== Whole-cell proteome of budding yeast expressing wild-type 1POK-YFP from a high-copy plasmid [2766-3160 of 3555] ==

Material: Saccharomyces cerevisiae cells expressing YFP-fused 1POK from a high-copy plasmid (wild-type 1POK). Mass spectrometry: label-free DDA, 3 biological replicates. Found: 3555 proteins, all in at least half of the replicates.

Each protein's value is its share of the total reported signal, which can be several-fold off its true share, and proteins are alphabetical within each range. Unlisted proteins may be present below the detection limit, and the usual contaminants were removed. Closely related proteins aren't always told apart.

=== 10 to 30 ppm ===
AIF1 (Apoptosis-inducing factor 1)
AIM14 (Probable metalloreductase AIM14)
AIM18 (Altered inheritance of mitochondria protein 18, mitochondrial)
AIM25 (Altered inheritance rate of mitochondria protein 25)
AIM3 (Altered inheritance of mitochondria protein 3)
ALF1 (Tubulin-specific chaperone B)
ALG11 (GDP-Man:Man(3)GlcNAc(2)-PP-Dol alpha-1,2-mannosyltransferase)
ALY2 (Arrestin-related trafficking adapter 3)
APA2 (Diadenosine 5',5'''-P1,P4-tetraphosphate phosphorylase 2)
APM2 (Adaptin medium chain homolog APM2)
APM4 (AP-2 complex subunit mu)
APQ12 (Nuclear membrane organization protein APQ12)
APS1 (AP-1 complex subunit sigma-1)
ARG82 (Inositol polyphosphate multikinase)
ARK1 (Actin-regulating kinase 1)
ASK1 (DASH complex subunit ASK1)
ATG26 (Sterol 3-beta-glucosyltransferase)
ATG3 (Autophagy-related protein 3)
ATG4 (Cysteine protease ATG4)
ATG8 (Autophagy-related protein 8)
ATP15 (ATP synthase subunit epsilon, mitochondrial)
AVT4 (Vacuolar amino acid transporter 4)
BCH2 (Protein BCH2)
BER1 (SRR1-like protein BER1)
BIG1 (Protein BIG1)
BIO4 (Dethiobiotin synthetase)
BMT6 (25S rRNA (uridine(2843)-N(3))-methyltransferase)
BOL2 (BolA-like protein 2)
BRE2 (COMPASS component BRE2)
BRF1 (Transcription factor IIIB 70 kDa subunit)
BUD7 (Bud site selection protein 7)
CAT5 (5-demethoxyubiquinone hydroxylase, mitochondrial)
CBF2 (Centromere DNA-binding protein complex CBF3 subunit A)
CBP2 (Cytochrome B pre-mRNA-processing protein 2)
CEM1 (3-oxoacyl-[acyl-carrier-protein] synthase homolog)
CFD1 (Cytosolic Fe-S cluster assembly factor CFD1)
CHS2 (Chitin synthase 2)
CIA1 (Cytosolic iron-sulfur protein assembly protein 1)
CMC2 (COX assembly mitochondrial protein 2)
CMR1 (DNA damage-binding protein CMR1)
CNM67 (Chaotic nuclear migration protein 67)
COA3 (Cytochrome c oxidase assembly factor 3, mitochondrial)
COA6 (Cytochrome c oxidase assembly factor 6)
COQ3 (Ubiquinone biosynthesis O-methyltransferase, mitochondrial)
COQ4 (Ubiquinone biosynthesis protein COQ4, mitochondrial)
COX11 (Cytochrome c oxidase assembly protein COX11, mitochondrial)
COX17 (Cytochrome c oxidase copper chaperone)
COX20 (Cytochrome c oxidase assembly protein COX20, mitochondrial)
CPD1 (2',3'-cyclic-nucleotide 3'-phosphodiesterase)
CPR2 (Peptidyl-prolyl cis-trans isomerase B)
CPR4 (Peptidyl-prolyl cis-trans isomerase CPR4)
CRM2 (Homeostatic regulator of DAG)
CSE2 (Mediator of RNA polymerase II transcription subunit 9)
CSM1 (Monopolin complex subunit CSM1)
CST26 (2-acyl-1-lysophosphatidylinositol acyltransferase)
CTF18 (Chromosome transmission fidelity protein 18)
CTK1 (CTD kinase subunit alpha)
CTO1 (Cold tolerance protein 1)
CTR1 (Copper transport protein CTR1)
CTS2 (Sporulation-specific chitinase 2)
CUS1 (Cold sensitive U2 snRNA suppressor 1)
CWC15 (Pre-mRNA-splicing factor CWC15)
CWC21 (Pre-mRNA-splicing factor CWC21)
CWC27 (Peptidyl-prolyl isomerase CWC27)
CYC1 (Cytochrome c isoform 1)
CYC3 (Holocytochrome-c synthase)
DAD2 (DASH complex subunit DAD2)
DAT1 (Oligo(A)/oligo(T)-binding protein)
DBF20 (Serine/threonine-protein kinase DBF20)
DBP1 (ATP-dependent RNA helicase DBP1)
DCK1 (DOCK-like protein 1)
DLS1 (Protein DLS1)
DMA1 (E3 ubiquitin-protein ligase DMA1)
DMA2 (E3 ubiquitin-protein ligase DMA2)
DML1 (Protein DML1)
DPB3 (DNA polymerase epsilon subunit C)
DSS4 (Protein DSS4)
DUF1 (DUB-associated factor 1)
DUG3 (Probable glutamine amidotransferase DUG3)
DUS4 (tRNA-dihydrouridine(20a/20b) synthase [NAD(P)+])
EAF5 (Chromatin modification-related protein EAF5)
ECM2 (Pre-mRNA-splicing factor SLT11)
ECM21 (Protein ECM21)
EFM2 (Protein-lysine N-methyltransferase EFM2)
EGT2 (Protein EGT2)
ELC1 (Elongin-C)
EMC10 (Endoplasmic reticulum membrane protein complex subunit 10)
EMP46 (Protein EMP46)
EPL1 (Enhancer of polycomb-like protein 1)
ERG28 (Ergosterol biosynthetic protein 28)
ERP4 (Protein ERP4)
FDO1 (Protein FDO1)
FIG4 (Polyphosphoinositide phosphatase)
FMP32 (Protein FMP32, mitochondrial)
FOB1 (DNA replication fork-blocking protein FOB1)
FPK1 (Flippase kinase 1)
FRE1 (Ferric/cupric reductase transmembrane component 1)
FUB1 (Silencing boundary-establishment protein FUB1)
FYV4 (Small ribosomal subunit protein mS41)
GEP7 (Genetic interactor of prohibitin 7, mitochondrial)
GFD1 (mRNA transport factor GFD1)
GID7 (GID complex subunit 7)
GIS1 (Transcriptional activator/repressor GIS1)
GLG2 (Glycogenin-2)
GPG1 (Heterotrimeric G protein gamma subunit GPG1)
GPN3 (GPN-loop GTPase 3)
GRX6 (Monothiol glutaredoxin-6)
GRX8 (Glutaredoxin-8)
GTR1 (GTP-binding protein GTR1)
GYP1 (GTPase-activating protein GYP1)
HAA1 (Transcriptional activator HAA1)
HFI1 (SAGA complex subunit HFI1)
HIT1 (Protein HIT1)
HNT2 (Bis(5'-adenosyl)-triphosphatase)
HOS4 (Protein HOS4)
HRT1 (RING-box protein HRT1)
HSH49 (Protein HSH49)
HUB1 (Ubiquitin-like modifier HUB1)
IES2 (Ino eighty subunit 2)
IES6 (Chromatin-remodeling complex subunit IES6)
IFH1 (Protein IFH1)
IMP2' (Sugar utilization regulatory protein IMP2)
INM2 (Inositol monophosphatase 2)
INP52 (Polyphosphatidylinositol phosphatase INP52)
IRC22 (Increased recombination centers protein 22)
IRC25 (Proteasome chaperone 3)
IRC5 (Uncharacterized ATP-dependent helicase IRC5)
IWR1 (RNA polymerase II nuclear localization protein IWR1)
JAC1 (J-type co-chaperone JAC1, mitochondrial)
KAR5 (Nuclear fusion protein KAR5)
KEI1 (Inositol phosphorylceramide synthase regulatory subunit KEI1)
KIN4 (Serine/threonine-protein kinase KIN4)
KIP3 (Kinesin-like protein KIP3)
KSS1 (Mitogen-activated protein kinase KSS1)
KTR7 (Probable mannosyltransferase KTR7)
KXD1 (Biogenesis of lysosome-related organelles complex 1 subunit KXD1)
LAA2 (Clathrin adapter accessory protein LAA2)
LAM5 (Membrane-anchored lipid-binding protein LAM5)
LAS1 (Protein LAS1)
LCB5 (Sphingoid long chain base kinase 5)
LCL2 (Long chronological lifespan protein 2)
LDH1 (Lipid droplet hydrolase 1)
LDO45 (Lipid droplet organization protein LDO45)
LGE1 (Transcriptional regulatory protein LGE1)
LIP1 (Ceramide synthase subunit LIP1)
LNP1 (Endoplasmic reticulum junction formation protein lunapark)
LOT6 (NAD(P)H-dependent FMN reductase LOT6)
MAG1 (DNA-3-methyladenine glycosylase)
MBA1 (Inner membrane mitoribosome receptor MBA1, mitochondrial)
MBP1 (Transcription factor MBP1)
MCM16 (Inner kinetochore subunit MCM16)
MCT1 (Malonyl CoA-acyl carrier protein transacylase, mitochondrial)
MDE1 (Methylthioribulose-1-phosphate dehydratase)
MDL1 (ATP-dependent permease MDL1, mitochondrial)
MDS3 (Negative regulator of sporulation MDS3)
MED2 (Mediator of RNA polymerase II transcription subunit 2)
MED6 (Mediator of RNA polymerase II transcription subunit 6)
MED7 (Mediator of RNA polymerase II transcription subunit 7)
MEH1 (Protein MEH1)
MET14 (Adenylyl-sulfate kinase)
MHF2 (Inner kinetochore subunit MHF2)
MHT1 (Homocysteine S-methyltransferase 1)
MIC12 (MICOS complex subunit MIC12)
MIG1 (Regulatory protein MIG1)
MIL1 (Probable lipase MIL1)
MIT1 (Transcriptional regulator MIT1)
MKC7 (Aspartic proteinase MKC7)
MKS1 (Negative regulator of RAS-cAMP pathway)
MMT2 (Mitochondrial metal transporter 2)
MNL1 (ER degradation-enhancing alpha-mannosidase-like protein 1)
MNT3 (Alpha-1,3-mannosyltransferase MNT3)
MPC1 (Mitochondrial pyruvate carrier 1)
MPT5 (Suppressor protein MPT5)
MRP17 (Small ribosomal subunit protein bS6m)
MRP20 (Large ribosomal subunit protein uL23m)
MRPL10 (Large ribosomal subunit protein uL15m)
MRPL27 (Large ribosomal subunit protein mL41)
MRPL36 (Large ribosomal subunit protein bL31m)
MRPL44 (Large ribosomal subunit protein mL53)
MRPL9 (Large ribosomal subunit protein uL3m)
MRPS12 (Small ribosomal subunit protein uS12m)
MRPS16 (Small ribosomal subunit protein bS16m)
MRS1 (Mitochondrial RNA-splicing protein MRS1)
MRS4 (Mitochondrial RNA-splicing protein MRS4)
MSB1 (Morphogenesis-related protein MSB1)
MSL1 (U2 small nuclear ribonucleoprotein B'')
MST1 (Threonine--tRNA ligase, mitochondrial)
MSY1 (Tyrosine--tRNA ligase, mitochondrial)
MTF1 (Mitochondrial transcription factor 1)
MVB12 (Multivesicular body sorting factor 12)
MZM1 (Mitochondrial zinc maintenance protein 1, mitochondrial)
NAF1 (H/ACA ribonucleoprotein complex non-core subunit NAF1)
NAT2 (Putative N-terminal acetyltransferase 2)
NCR1 (NPC intracellular sterol transporter 1-related protein 1)
NDC1 (Nucleoporin NDC1)
NKP1 (Inner kinetochore subunit NKP1)
NKP2 (Inner kinetochore subunit NKP2)
NMA2 (Nicotinamide/nicotinic acid mononucleotide adenylyltransferase 2)
NNF1 (Kinetochore-associated protein NNF1)
NOP19 (Nucleolar protein 19)
NPC2 (Phosphatidylglycerol/phosphatidylinositol transfer protein)
NPP1 (Ectonucleotide pyrophosphatase/phosphodiesterase 1)
NSE3 (Non-structural maintenance of chromosome element 3)
NSG1 (Protein NSG1)
NTC20 (Pre-mRNA-splicing factor NTC20)
NUP42 (Nucleoporin NUP42)
NVJ1 (Nucleus-vacuole junction protein 1)
OCA2 (Tyrosine-protein phosphatase-like protein OCA2)
OMA1 (Mitochondrial metalloendopeptidase OMA1)
ORC3 (Origin recognition complex subunit 3)
ORM2 (Protein ORM2)
PCL6 (PHO85 cyclin-6)
PEF1 (Peflin)
PET54 (Protein PET54)
PEX13 (Peroxisomal membrane protein PEX13)
PEX17 (Peroxisomal membrane protein PEX17)
PEX6 (Peroxisomal ATPase PEX6)
PFF1 (Vacuolar membrane protease)
PGC1 (Phosphatidylglycerol phospholipase C)
PHO23 (Transcriptional regulatory protein PHO23)
PKR1 (V-type ATPase assembly factor PKR1)
PMC1 (Calcium-transporting ATPase 2)
POP6 (Ribonucleases P/MRP protein subunit POP6)
PPN2 (Zinc-dependent endopolyphosphatase)
PPZ2 (Serine/threonine-protein phosphatase PP-Z2)
PRK1 (Actin-regulating kinase PRK1)
PRP11 (Pre-mRNA-splicing factor PRP11)
PRP18 (Pre-mRNA-splicing factor 18)
PRP31 (Pre-mRNA-processing factor 31)
PRP39 (Pre-mRNA-processing factor 39)
PRY3 (Cell wall protein PRY3)
PSF1 (DNA replication complex GINS protein PSF1)
PSR1 (Phosphatase PSR1)
PST1 (Cell wall mannoprotein PST1)
PSY2 (Serine/threonine-protein phosphatase 4 regulatory subunit 3)
PTM1 (Membrane protein PTM1)
PUF2 (mRNA-binding protein PUF2)
PXP2 (Peroxisomal protein 2)
RAD33 (DNA repair protein RAD33)
RAD4 (DNA repair protein RAD4)
RBS1 (RNA-binding suppressor of PAS kinase protein 1)
RCN1 (Calcipressin-like protein)
RCO1 (Transcriptional regulatory protein RCO1)
REF2 (RNA end formation protein 2)
RGI1 (Respiratory growth induced protein 1)
RGP1 (Guanine nucleotide exchange factor subunit RGP1)
RHB1 (GTP-binding protein RHB1)
RIC1 (Guanine nucleotide exchange factor subunit RIC1)
RIF1 (Telomere length regulator protein RIF1)
RIM15 (Serine/threonine-protein kinase RIM15)
RMD8 (Sporulation protein RMD8)
RNH201 (Ribonuclease H2 subunit A)
RNH202 (Ribonuclease H2 subunit B)
RPA14 (DNA-directed RNA polymerase I subunit RPA14)
RPC10 (DNA-directed RNA polymerases I, II, and III subunit RPABC4)
RPL37B (Large ribosomal subunit protein eL37B)
RPL40A (Ubiquitin-ribosomal protein eL40A fusion protein)
RPL9A (Large ribosomal subunit protein uL6A)
RPN14 (26S proteasome regulatory subunit RPN14)
RRD1 (Serine/threonine-protein phosphatase 2A activator 1)
RRP36 (rRNA biogenesis protein RRP36)
RRT2 (Diphthine methyltransferase)
RTG1 (Retrograde regulation protein 1)
RTG3 (Retrograde regulation protein 3)
RXT3 (Transcriptional regulatory protein RXT3)
SAF1 (SCF-associated factor 1)
SAG1 (Alpha-agglutinin)
SAP30 (Transcriptional regulatory protein SAP30)
SBH1 (Protein transport protein SBH1)
SCW11 (Probable family 17 glucosidase SCW11)
SDC1 (COMPASS component SDC1)
SFT2 (Protein transport protein SFT2)
SGF29 (SAGA complex subunit SGF29)
SIP1 (SNF1 protein kinase subunit beta-1)
SIP3 (Membrane-anchored lipid-binding protein SIP3)
SIR3 (Regulatory protein SIR3)
SKN7 (Transcription factor SKN7)
SLS1 (Sigma-like sequence protein 1, mitochondrial)
SLU7 (Pre-mRNA-splicing factor SLU7)
SMK1 (Sporulation-specific mitogen-activated protein kinase SMK1)
SNF12 (Transcription regulatory protein SNF12)
SNF5 (SWI/SNF chromatin-remodeling complex subunit SNF5)
SNU23 (23 kDa U4/U6.U5 small nuclear ribonucleoprotein component)
SNU71 (U1 small nuclear ribonucleoprotein component SNU71)
SNZ1 (Pyridoxal 5'-phosphate synthase subunit SNZ1)
SPC1 (Signal peptidase complex subunit 1)
SPC19 (DASH complex subunit SPC19)
SPC24 (Kinetochore protein SPC24)
SPL2 (Putative cyclin-dependent kinase inhibitor SPL2)
SPO12 (Sporulation-specific protein 12)
SPP1 (COMPASS component SPP1)
SPP2 (Pre-mRNA-splicing factor SPP2)
SPP41 (Protein SPP41)
SPT2 (Protein SPT2)
SPT20 (SAGA complex subunit SPT20)
SRB6 (Mediator of RNA polymerase II transcription subunit 22)
SSF1 (Ribosome biogenesis protein SSF1)
SSU72 (RNA polymerase II subunit A C-terminal domain phosphatase SSU72)
STE50 (Protein STE50)
SWC5 (SWR1-complex protein 5)
SWI4 (Regulatory protein SWI4)
SWP82 (SWI/SNF global transcription activator complex subunit SWP82)
SYC1 (Protein SYC1)
SYF1 (Pre-mRNA-splicing factor SYF1)
SYN8 (Syntaxin-8)
TAF8 (Transcription initiation factor TFIID subunit 8)
TAH1 (TPR repeat-containing protein associated with Hsp90)
TAP42 (Type 2A phosphatase-associated protein 42)
TAT1 (Valine/tyrosine/tryptophan amino-acid permease 1)
TCA17 (TRAPP-associated protein TCA17)
TDA2 (Topoisomerase I damage affected protein 2)
TED1 (Protein TED1)
THG1 (tRNA(His) guanylyltransferase)
THP3 (Protein THP3)
TIM22 (Mitochondrial import inner membrane translocase subunit TIM22)
TMA23 (Protein TMA23)
TMC1 (AN1-type zinc finger protein TMC1)
TPK3 (cAMP-dependent protein kinase type 3)
TPO3 (Polyamine transporter 3)
TPT1 (tRNA 2'-phosphotransferase)
TRI1 (Protein TRI1)
TRR2 (Thioredoxin reductase 2, mitochondrial)
TRS130 (Trafficking protein particle complex II-specific subunit 130)
TRS20 (Trafficking protein particle complex subunit 20)
TRX3 (Thioredoxin-3, mitochondrial)
TSR3 (18S rRNA aminocarboxypropyltransferase)
TVP23 (Golgi apparatus membrane protein TVP23)
TY1B-MR1 (Transposon Ty1-MR1 Gag-Pol polyprotein)
TY2B-LR1 (Transposon Ty2-LR1 Gag-Pol polyprotein)
UBC8 (Ubiquitin-conjugating enzyme E2-24 kDa)
UGO1 (Mitochondrial fusion and transport protein UGO1)
UIP4 (ULP1-interacting protein 4)
UME6 (Transcriptional regulatory protein UME6)
UNG1 (Uracil-DNA glycosylase)
URK1 (Uridine kinase)
USB1 (U6 snRNA phosphodiesterase 1)
VAC7 (Vacuolar segregation protein 7)
VIR1 (Protein virilizer)
VMR1 (ABC transporter ATP-binding protein/permease VMR1)
VNX1 (Low affinity vacuolar monovalent cation/H(+) antiporter)
VPS16 (Vacuolar protein sorting-associated protein 16)
VPS33 (Vacuolar protein sorting-associated protein 33)
VPS51 (Vacuolar protein sorting-associated protein 51)
VTH1 (VPS10 homolog 1)
YAE1 (Protein YAE1)
YAK1 (Dual specificity protein kinase YAK1)
YAP1802 (Clathrin coat assembly protein AP180B)
YAP3 (AP-1-like transcription factor YAP3)
YBR096W (Probable thioesterase YBR096W)
YBR197C (Uncharacterized protein YBR197C)
YBR287W (Uncharacterized transporter YBR287W)
YCL012C (UPF0357 protein YCL012C)
YDL085C-A (SERF-like protein YDL085C-A)
YDR109C (D-ribulokinase YDR109C)
YDR262W (FAS1 domain-containing protein YDR262W)
YDR476C (Uncharacterized protein YDR476C)
YEH1 (Sterol esterase 1)
YEH2 (Sterol esterase 2)
YEL043W (Uncharacterized protein YEL043W)
YER079W (Uncharacterized protein YER079W)
YFH7 (ATP-dependent kinase YFH7)
YGL185C (Putative 2-hydroxyacid dehydrogenase YGL185C)
YGR021W (Probable transcriptional regulatory protein HAH1)
YGR117C (Uncharacterized protein YGR117C)
YGR126W (Uncharacterized protein YGR126W)
YGR201C (Putative elongation factor 1 gamma homolog)
YGR237C (Uncharacterized protein YGR237C)
YGR283C (Putative methyltransferase YGR283C)
YHR097C (Uncharacterized protein YHR097C)
YHR122W (MIP18 family protein YHR122W)
YIF1 (Protein transport protein YIF1)
YIP5 (Protein YIP5)
YJL016W (Uncharacterized protein YJL016W)
YJR011C (Uncharacterized protein YJR011C)
YJR085C (TMEM14 protein homolog YJR085C)
YKL023W (Uncharacterized protein YKL023W)
YKR015C (Uncharacterized protein YKR015C)
YLF2 (Obg-like ATPase homolog)
YLR407W (Uncharacterized protein YLR407W)
YMC2 (Carrier protein YMC2, mitochondrial)
YML131W (Uncharacterized membrane protein YML131W)
YMR087W (Probable ADP-ribose 1''-phosphate phosphatase YML087W)
YMR102C (WD repeat-containing protein YMR102C)
YND1 (Golgi apyrase)
YNL011C (Uncharacterized protein YNL011C)
YNL050C (Uncharacterized protein YNL050C)
YNL165W (Uncharacterized protein YNL165W)
YOR304C-A (Uncharacterized protein YOR304C-A)
YPR010C-A (UPF0495 protein YPR010C-A)
YPR098C (Uncharacterized mitochondrial outer membrane protein YPR098C)
YRO2 (Protein YRO2)
YVC1 (Calcium channel YVC1)
ZDS1 (Protein ZDS1)
ZDS2 (Protein ZDS2)
ZRT3 (Zinc-regulated transporter 3)